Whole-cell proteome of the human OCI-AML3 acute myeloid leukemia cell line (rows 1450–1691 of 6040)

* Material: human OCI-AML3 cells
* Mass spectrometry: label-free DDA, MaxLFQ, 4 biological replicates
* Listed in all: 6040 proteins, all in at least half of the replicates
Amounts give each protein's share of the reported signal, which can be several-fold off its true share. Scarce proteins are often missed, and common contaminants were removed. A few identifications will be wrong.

1450. HM13 (Signal peptide peptidase) [Q8TCT9] [0.012%]
1451. GET3 (ATPase GET3) [O43681] [0.012%]
1452. PML (Protein PML) [P29590] [0.012%]
1453. SRSF5 (Serine/arginine-rich splicing factor 5) [Q13243] [0.012%]
1454. NDUFA9 (NADH dehydrogenase [ubiquinone] 1 alpha subcomplex subunit 9, mitochondrial) [Q16795] [0.012%]
1455. IRF8 (Interferon regulatory factor 8) [Q02556] [0.012%]
1456. PREX1 (Phosphatidylinositol 3,4,5-trisphosphate-dependent Rac exchanger 1 protein) [Q8TCU6] [0.012%]
1457. HEXA (Beta-hexosaminidase subunit alpha) [P06865] [0.012%]
1458. CLNS1A (Methylosome subunit pICln) [P54105] [0.012%]
1459. ATG7 (Ubiquitin-like modifier-activating enzyme ATG7) [O95352] [0.012%]
1460. STK26 (Serine/threonine-protein kinase 26) [Q9P289] [0.012%]
1461. MLEC (Malectin) [Q14165] [0.012%]
1462. NOP14 (Nucleolar protein 14) [P78316] [0.012%]
1463. UBE2O ((E3-independent) E2 ubiquitin-conjugating enzyme) [Q9C0C9] [0.012%]
1464. GATAD2A (Transcriptional repressor p66-alpha) [Q86YP4] [0.012%]
1465. AK1 (Adenylate kinase isoenzyme 1) [P00568] [0.012%]
1466. NDUFA10 (NADH dehydrogenase [ubiquinone] 1 alpha subcomplex subunit 10, mitochondrial) [O95299] [0.011%]
1467. ADAM10 (Disintegrin and metalloproteinase domain-containing protein 10) [O14672] [0.011%]
1468. DNAJB11 (DnaJ homolog subfamily B member 11) [Q9UBS4] [0.011%]
1469. SRP54 (Signal recognition particle subunit SRP54) [P61011] [0.011%]
1470. ESD (S-formylglutathione hydrolase) [P10768] [0.011%]
1471. UFC1 (Ubiquitin-fold modifier-conjugating enzyme 1) [Q9Y3C8] [0.011%]
1472. UFL1 (E3 UFM1-protein ligase 1) [O94874] [0.011%]
1473. HNRNPH2 (Heterogeneous nuclear ribonucleoprotein H2) [P55795] [0.011%]
1474. PAFAH1B2 (Platelet-activating factor acetylhydrolase IB subunit alpha2) [P68402] [0.011%]
1475. PSMB6 (Proteasome subunit beta type-6) [P28072] [0.011%]
1476. OCIAD1 (OCIA domain-containing protein 1) [Q9NX40] [0.011%]
1477. BYSL (Bystin) [Q13895] [0.011%]
1478. WRN (Bifunctional 3'-5' exonuclease/ATP-dependent helicase WRN) [Q14191] [0.011%]
1479. DRG1 (Developmentally-regulated GTP-binding protein 1) [Q9Y295] [0.011%]
1480. CPSF1 (Cleavage and polyadenylation specificity factor subunit 1) [Q10570] [0.011%]
1481. RAD21 (Double-strand-break repair protein rad21 homolog) [O60216] [0.011%]
1482. MEMO1 (Protein MEMO1) [Q9Y316] [0.011%]
1483. TSNAX (Translin-associated protein X) [Q99598] [0.011%]
1484. STIM1 (Stromal interaction molecule 1) [Q13586] [0.011%]
1485. CDK11B/CDK11A (Cyclin-dependent kinase 11B) [P21127] [0.011%]
1486. CLPX (ATP-dependent clpX-like chaperone, mitochondrial) [O76031] [0.011%]
1487. LACTB2 (Endoribonuclease LACTB2) [Q53H82] [0.011%]
1488. HYPK (Huntingtin-interacting protein K) [Q9NX55] [0.011%]
1489. SATB2 (DNA-binding protein SATB2) [Q9UPW6] [0.011%]
1490. TBCE (Tubulin-specific chaperone E) [Q15813] [0.011%]
1491. SASH3 (SAM and SH3 domain-containing protein 3) [O75995] [0.011%]
1492. DCXR (L-xylulose reductase) [Q7Z4W1] [0.011%]
1493. ARID2 (AT-rich interactive domain-containing protein 2) [Q68CP9] [0.011%]
1494. TAOK3 (Serine/threonine-protein kinase TAO3) [Q9H2K8] [0.011%]
1495. RNASEH2A (Ribonuclease H2 subunit A) [O75792] [0.011%]
1496. PAFAH1B3 (Platelet-activating factor acetylhydrolase IB subunit alpha1) [Q15102] [0.011%]
1497. SHTN1 (Shootin-1) [A0MZ66] [0.011%]
1498. DNPH1 (5-hydroxymethyl-dUMP N-hydrolase) [O43598] [0.011%]
1499. PSMB3 (Proteasome subunit beta type-3) [P49720] [0.011%]
1500. MOB1A (MOB kinase activator 1A) [Q9H8S9] [0.011%]
1501. SLC1A4 (Neutral amino acid transporter A) [P43007] [0.011%]
1502. HSD17B11 (Estradiol 17-beta-dehydrogenase 11) [Q8NBQ5] [0.011%]
1503. LIMS1 (LIM and senescent cell antigen-like-containing domain protein 1) [P48059] [0.011%]
1504. NOL6 (Nucleolar protein 6) [Q9H6R4] [0.011%]
1505. MAPKAPK2 (MAP kinase-activated protein kinase 2) [P49137] [0.011%]
1506. PCK2 (Phosphoenolpyruvate carboxykinase [GTP], mitochondrial) [Q16822] [0.011%]
1507. MRPL46 (Large ribosomal subunit protein mL46) [Q9H2W6] [0.011%]
1508. CCDC124 (Coiled-coil domain-containing protein 124) [Q96CT7] [0.011%]
1509. SLK (STE20-like serine/threonine-protein kinase) [Q9H2G2] [0.011%]
1510. STAG2 (Cohesin subunit SA-2) [Q8N3U4] [0.011%]
1511. CCDC6 (Coiled-coil domain-containing protein 6) [Q16204] [0.011%]
1512. MAPK14 (Mitogen-activated protein kinase 14) [Q16539] [0.011%]
1513. CD38 (ADP-ribosyl cyclase/cyclic ADP-ribose hydrolase 1) [P28907] [0.011%]
1514. IFI16 (Gamma-interferon-inducible protein 16) [Q16666] [0.011%]
1515. ARF4 (ADP-ribosylation factor 4) [P18085] [0.011%]
1516. SKIC8 (Superkiller complex protein 8) [Q9GZS3] [0.011%]
1517. PLXNB2 (Plexin-B2) [O15031] [0.011%]
1518. SURF4 (Surfeit locus protein 4) [O15260] [0.011%]
1519. MT2A/MT1G (Metallothionein-2) [P02795] [0.011%, detected in 3 of 4]
1520. BRD4 (Bromodomain-containing protein 4) [O60885] [0.011%]
1521. IMPA1 (Inositol monophosphatase 1) [P29218] [0.011%]
1522. SLC25A24 (Mitochondrial adenyl nucleotide antiporter SLC25A24) [Q6NUK1] [0.011%]
1523. GNL2 (Nucleolar GTP-binding protein 2) [Q13823] [0.011%]
1524. HMBS (Porphobilinogen deaminase) [P08397] [0.011%]
1525. CTNNA1 (Catenin alpha-1) [P35221] [0.011%]
1526. MAGOHB/MAGOH (Protein mago nashi homolog 2) [Q96A72] [0.011%]
1527. SMARCE1 (SWI/SNF-related matrix-associated actin-dependent regulator of chromatin subfamily E member 1) [Q969G3] [0.011%]
1528. TAF15 (TATA-binding protein-associated factor 2N) [Q92804] [0.011%]
1529. C9orf78 (Splicing factor C9orf78) [Q9NZ63] [0.011%]
1530. COX17 (Cytochrome c oxidase copper chaperone) [Q14061] [0.011%]
1531. ILK (Scaffold protein ILK) [Q13418] [0.011%]
1532. IGF2BP3 (Insulin-like growth factor 2 mRNA-binding protein 3) [O00425] [0.011%]
1533. HEXB (Beta-hexosaminidase subunit beta) [P07686] [0.011%]
1534. CDC40 (Pre-mRNA-processing factor 17) [O60508] [0.011%]
1535. GIT2 (ARF GTPase-activating protein GIT2) [Q14161] [0.011%]
1536. DNAJC2 (DnaJ homolog subfamily C member 2) [Q99543] [0.011%]
1537. SF3B4 (Splicing factor 3B subunit 4) [Q15427] [0.011%]
1538. RAB11FIP1 (Rab11 family-interacting protein 1) [Q6WKZ4] [0.011%]
1539. TTC1 (Tetratricopeptide repeat protein 1) [Q99614] [0.011%]
1540. POR (NADPH--cytochrome P450 reductase) [P16435] [0.011%]
1541. WAPL (Wings apart-like protein homolog) [Q7Z5K2] [0.011%]
1542. GAK (Cyclin-G-associated kinase) [O14976] [0.011%]
1543. MYCBP (c-Myc-binding protein) [Q99417] [0.011%]
1544. FAM98B (Protein FAM98B) [Q52LJ0] [0.011%]
1545. NLN (Neurolysin, mitochondrial) [Q9BYT8] [0.011%]
1546. ELP1 (Elongator complex protein 1) [O95163] [0.011%]
1547. PSAT1 (Phosphoserine aminotransferase) [Q9Y617] [0.011%]
1548. CPSF7 (Cleavage and polyadenylation specificity factor subunit 7) [Q8N684] [0.011%]
1549. SIN3A (Paired amphipathic helix protein Sin3a) [Q96ST3] [0.011%]
1550. CUL3 (Cullin-3) [Q13618] [0.011%]
1551. ATP5PF (ATP synthase peripheral stalk subunit F6, mitochondrial) [P18859] [0.011%]
1552. MAP2K2 (Dual specificity mitogen-activated protein kinase kinase 2) [P36507] [0.011%]
1553. NAA50 (N-alpha-acetyltransferase 50) [Q9GZZ1] [0.011%]
1554. FAF2 (FAS-associated factor 2) [Q96CS3] [0.011%]
1555. FAM107B (Protein FAM107B) [Q9H098] [0.011%]
1556. HAT1 (Histone acetyltransferase type B catalytic subunit) [O14929] [0.011%]
1557. NPLOC4 (Nuclear protein localization protein 4 homolog) [Q8TAT6] [0.01%]
1558. CDK12 (Cyclin-dependent kinase 12) [Q9NYV4] [0.01%]
1559. ATG3 (Ubiquitin-like-conjugating enzyme ATG3) [Q9NT62] [0.01%]
1560. NOB1 (RNA-binding protein NOB1) [Q9ULX3] [0.01%]
1561. NUP54 (Nucleoporin p54) [Q7Z3B4] [0.01%]
1562. NIPSNAP2 (Protein NipSnap homolog 2) [O75323] [0.01%]
1563. ADPGK (ADP-dependent glucokinase) [Q9BRR6] [0.01%]
1564. AKR1A1 (Aldo-keto reductase family 1 member A1) [P14550] [0.01%]
1565. PPP1R18 (Phostensin) [Q6NYC8] [0.01%]
1566. SPG7 (Mitochondrial inner membrane m-AAA protease component paraplegin) [Q9UQ90] [0.01%]
1567. PPIF (Peptidyl-prolyl cis-trans isomerase F, mitochondrial) [P30405] [0.01%]
1568. NUP85 (Nuclear pore complex protein Nup85) [Q9BW27] [0.01%]
1569. UQCRB (Cytochrome b-c1 complex subunit 7) [P14927] [0.01%]
1570. SERPINB10 (Serpin B10) [P48595] [0.01%]
1571. TPM4 (Tropomyosin alpha-4 chain) [P67936] [0.01%]
1572. BLVRB (Flavin reductase (NADPH)) [P30043] [0.01%]
1573. ATP2B4 (Plasma membrane calcium-transporting ATPase 4) [P23634] [0.01%]
1574. NUDCD1 (NudC domain-containing protein 1) [Q96RS6] [0.01%]
1575. DIDO1 (Death-inducer obliterator 1) [Q9BTC0] [0.01%]
1576. SNTB1 (Beta-1-syntrophin) [Q13884] [0.01%]
1577. LCP2 (Lymphocyte cytosolic protein 2) [Q13094] [0.01%]
1578. LIG1 (DNA ligase 1) [P18858] [0.01%]
1579. MEPCE (7SK snRNA methylphosphate capping enzyme) [Q7L2J0] [0.01%]
1580. MTHFD1L (Monofunctional C1-tetrahydrofolate synthase, mitochondrial) [Q6UB35] [0.01%]
1581. MTX1 (Metaxin-1) [Q13505] [0.01%]
1582. APMAP (Adipocyte plasma membrane-associated protein) [Q9HDC9] [0.01%]
1583. DOK3 (Docking protein 3) [Q7L591] [0.01%]
1584. TRMT112 (Multifunctional methyltransferase subunit TRM112-like protein) [Q9UI30] [0.01%]
1585. ASAH1 (Acid ceramidase) [Q13510] [0.01%]
1586. PUS7 (Pseudouridylate synthase 7 homolog) [Q96PZ0] [0.01%]
1587. PRRC2A (Protein PRRC2A) [P48634] [0.01%]
1588. SLC1A5 (Neutral amino acid transporter B(0)) [Q15758] [0.01%]
1589. TYMS (Thymidylate synthase) [P04818] [0.01%]
1590. ITPR1 (Inositol 1,4,5-trisphosphate-gated calcium channel ITPR1) [Q14643] [0.01%]
1591. SLC25A11 (Mitochondrial 2-oxoglutarate/malate carrier protein) [Q02978] [0.01%]
1592. COX7C (Cytochrome c oxidase subunit 7C, mitochondrial) [P15954] [0.01%]
1593. RPS27L (Ribosomal protein eS27-like) [Q71UM5] [0.01%]
1594. PSMD9 (26S proteasome non-ATPase regulatory subunit 9) [O00233] [0.01%]
1595. GEMIN4 (Gem-associated protein 4) [P57678] [0.01%]
1596. TUBA1A (Tubulin alpha-1A chain) [Q71U36] [0.01%]
1597. SCAMP2 (Secretory carrier-associated membrane protein 2) [O15127] [0.01%]
1598. SCCPDH (Saccharopine dehydrogenase-like oxidoreductase) [Q8NBX0] [0.01%]
1599. S100A8 (Protein S100-A8) [P05109] [0.01%]
1600. AQR (RNA helicase aquarius) [O60306] [0.01%]
1601. CBFB (Core-binding factor subunit beta) [Q13951] [0.01%]
1602. HK1 (Hexokinase-1) [P19367] [0.01%]
1603. VCPIP1 (Deubiquitinating protein VCPIP1) [Q96JH7] [0.01%]
1604. THOC3 (THO complex subunit 3) [Q96J01] [0.01%]
1605. WASHC2A (WASH complex subunit 2A) [Q641Q2] [0.01%]
1606. TIMM13 (Mitochondrial import inner membrane translocase subunit Tim13) [Q9Y5L4] [0.01%]
1607. SEC22B (Vesicle-trafficking protein SEC22b) [O75396] [0.01%]
1608. NOC2L (Nucleolar complex protein 2 homolog) [Q9Y3T9] [0.01%]
1609. VPS26A (Vacuolar protein sorting-associated protein 26A) [O75436] [0.01%]
1610. ZNF326 (DBIRD complex subunit ZNF326) [Q5BKZ1] [0.01%]
1611. PFDN5 (Prefoldin subunit 5) [Q99471] [0.01%]
1612. PRPF31 (U4/U6 small nuclear ribonucleoprotein Prp31) [Q8WWY3] [0.01%]
1613. AKAP17A (A-kinase anchor protein 17A) [Q02040] [0.01%]
1614. BCL2L13 (Bcl-2-like protein 13) [Q9BXK5] [0.01%]
1615. DNPEP (Aspartyl aminopeptidase) [Q9ULA0] [0.01%]
1616. H1-10 (Histone H1.10) [Q92522] [0.01%]
1617. PUS1 (Pseudouridylate synthase 1 homolog) [Q9Y606] [0.01%]
1618. LPXN (Leupaxin) [O60711] [0.01%]
1619. SNAP23 (Synaptosomal-associated protein 23) [O00161] [0.01%]
1620. INTS3 (Integrator complex subunit 3) [Q68E01] [0.01%]
1621. TUBA1C (Tubulin alpha-1C chain) [Q9BQE3] [0.01%]
1622. PPP1R8 (Nuclear inhibitor of protein phosphatase 1) [Q12972] [0.01%]
1623. AASDHPPT (L-aminoadipate-semialdehyde dehydrogenase-phosphopantetheinyl transferase) [Q9NRN7] [0.01%]
1624. SUGT1 (Protein SGT1 homolog) [Q9Y2Z0] [0.01%]
1625. IKBIP (Inhibitor of nuclear factor kappa-B kinase-interacting protein) [Q70UQ0] [0.0099%]
1626. CLIC4 (Chloride intracellular channel protein 4) [Q9Y696] [0.0099%]
1627. PPP3R1 (Calcineurin subunit B type 1) [P63098] [0.0099%]
1628. AHCYL1 (S-adenosylhomocysteine hydrolase-like protein 1) [O43865] [0.0099%]
1629. BIRC6 (Dual E2 ubiquitin-conjugating enzyme/E3 ubiquitin-protein ligase BIRC6) [Q9NR09] [0.0099%]
1630. OAT (Ornithine aminotransferase, mitochondrial) [P04181] [0.0099%]
1631. LIG3 (DNA ligase 3) [P49916] [0.0099%]
1632. SPTLC1 (Serine palmitoyltransferase 1) [O15269] [0.0099%]
1633. RSU1 (Ras suppressor protein 1) [Q15404] [0.0099%]
1634. PBRM1 (Protein polybromo-1) [Q86U86] [0.0099%]
1635. ARRB1 (Beta-arrestin-1) [P49407] [0.0099%]
1636. WDR18 (WD repeat-containing protein 18) [Q9BV38] [0.0098%]
1637. BIN2 (Bridging integrator 2) [Q9UBW5] [0.0098%]
1638. HGH1 (Protein HGH1 homolog) [Q9BTY7] [0.0098%]
1639. GSN (Gelsolin) [P06396] [0.0098%]
1640. SETX (Probable helicase senataxin) [Q7Z333] [0.0098%]
1641. SPCS2 (Signal peptidase complex subunit 2) [Q15005] [0.0098%]
1642. PLCG2 (1-phosphatidylinositol 4,5-bisphosphate phosphodiesterase gamma-2) [P16885] [0.0098%]
1643. GMEB2 (Glucocorticoid modulatory element-binding protein 2) [Q9UKD1] [0.0098%]
1644. TIMM50 (Mitochondrial import inner membrane translocase subunit TIM50) [Q3ZCQ8] [0.0098%]
1645. NCSTN (Nicastrin) [Q92542] [0.0098%]
1646. GTF3C1 (General transcription factor 3C polypeptide 1) [Q12789] [0.0097%]
1647. GOLGA3 (Golgin subfamily A member 3) [Q08378] [0.0097%]
1648. SGTA (Small glutamine-rich tetratricopeptide repeat-containing protein alpha) [O43765] [0.0097%]
1649. CSTF2T (Cleavage stimulation factor subunit 2 tau variant) [Q9H0L4] [0.0097%]
1650. HNRNPLL (Heterogeneous nuclear ribonucleoprotein L-like) [Q8WVV9] [0.0097%]
1651. DPY30 (Protein dpy-30 homolog) [Q9C005] [0.0097%]
1652. TOMM20 (Mitochondrial import receptor subunit TOM20 homolog) [Q15388] [0.0097%]
1653. UCHL3 (Ubiquitin carboxyl-terminal hydrolase isozyme L3) [P15374] [0.0097%]
1654. GNB2 (Guanine nucleotide-binding protein G(I)/G(S)/G(T) subunit beta-2) [P62879] [0.0097%]
1655. DYNLL1 (Dynein light chain 1, cytoplasmic) [P63167] [0.0097%]
1656. ECPAS (Proteasome adapter and scaffold protein ECM29) [Q5VYK3] [0.0097%]
1657. GORASP2 (Golgi reassembly-stacking protein 2) [Q9H8Y8] [0.0097%]
1658. PCYT2 (Ethanolamine-phosphate cytidylyltransferase) [Q99447] [0.0097%]
1659. DDX27 (Probable ATP-dependent RNA helicase DDX27) [Q96GQ7] [0.0096%]
1660. KIFC1 (Kinesin-like protein KIFC1) [Q9BW19] [0.0096%]
1661. IQGAP2 (Ras GTPase-activating-like protein IQGAP2) [Q13576] [0.0096%]
1662. ACO1 (Cytoplasmic aconitate hydratase) [P21399] [0.0096%]
1663. ECHDC1 (Ethylmalonyl-CoA decarboxylase) [Q9NTX5] [0.0096%]
1664. HMGCS1 (Hydroxymethylglutaryl-CoA synthase, cytoplasmic) [Q01581] [0.0096%]
1665. SCFD1 (Sec1 family domain-containing protein 1) [Q8WVM8] [0.0096%]
1666. TPX2 (Targeting protein for Xklp2) [Q9ULW0] [0.0096%]
1667. HIBCH (3-hydroxyisobutyryl-CoA hydrolase, mitochondrial) [Q6NVY1] [0.0095%]
1668. ITGA4 (Integrin alpha-4) [P13612] [0.0095%]
1669. TTI1 (TELO2-interacting protein 1 homolog) [O43156] [0.0095%]
1670. ILKAP (Integrin-linked kinase-associated serine/threonine phosphatase 2C) [Q9H0C8] [0.0095%]
1671. RBM27 (RNA-binding protein 27) [Q9P2N5] [0.0095%]
1672. ARPC5L (Actin-related protein 2/3 complex subunit 5-like protein) [Q9BPX5] [0.0095%]
1673. NOC3L (Nucleolar complex protein 3 homolog) [Q8WTT2] [0.0095%]
1674. PGP (Glycerol-3-phosphate phosphatase) [A6NDG6] [0.0095%]
1675. NFKB1 (Nuclear factor NF-kappa-B p105 subunit) [P19838] [0.0095%]
1676. HNMT (Histamine N-methyltransferase) [P50135] [0.0095%]
1677. VPS52 (Vacuolar protein sorting-associated protein 52 homolog) [Q8N1B4] [0.0095%]
1678. PLCB2 (1-phosphatidylinositol 4,5-bisphosphate phosphodiesterase beta-2) [Q00722] [0.0095%]
1679. TCIRG1 (V-type proton ATPase 116 kDa subunit a 3) [Q13488] [0.0095%]
1680. EMC1 (ER membrane protein complex subunit 1) [Q8N766] [0.0095%]
1681. TARBP1 (tRNA (guanosine(18)-2'-O)-methyltransferase TARBP1) [Q13395] [0.0095%]
1682. KIF2A (Kinesin-like protein KIF2A) [O00139] [0.0095%]
1683. FDFT1 (Squalene synthase) [P37268] [0.0095%]
1684. ALDH6A1 (Methylmalonate-semialdehyde/malonate-semialdehyde dehydrogenase [acylating], mitochondrial) [Q02252] [0.0094%]
1685. CNPY3 (Protein canopy homolog 3) [Q9BT09] [0.0094%]
1686. BAX (Apoptosis regulator BAX) [Q07812] [0.0094%]
1687. MAP2K3 (Dual specificity mitogen-activated protein kinase kinase 3) [P46734] [0.0094%]
1688. BROX (BRO1 domain-containing protein BROX) [Q5VW32] [0.0094%]
1689. ZMPSTE24 (CAAX prenyl protease 1 homolog) [O75844] [0.0094%]
1690. TP53BP1 (TP53-binding protein 1) [Q12888] [0.0094%]
1691. RAB18 (Ras-related protein Rab-18) [Q9NP72] [0.0094%]